RHTO_03745 (L-malate dehydrogenase), Rhodotorula toruloides [M7WQ86]

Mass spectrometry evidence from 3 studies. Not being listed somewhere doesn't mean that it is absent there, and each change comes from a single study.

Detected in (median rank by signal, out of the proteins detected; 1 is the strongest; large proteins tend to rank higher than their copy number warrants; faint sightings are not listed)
cultured cells — no. 140 of 2800 (3 studies, 69 to 270)

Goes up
120 h stationary phase vs 48 h exponential phase — Rhodotorula toruloides cells grown on xylose in batch bioreactors — 1.6-fold (n=3)
168 h late stationary phase vs 48 h exponential phase — Rhodotorula toruloides cells grown on xylose in batch bioreactors — 1.6-fold (n=3)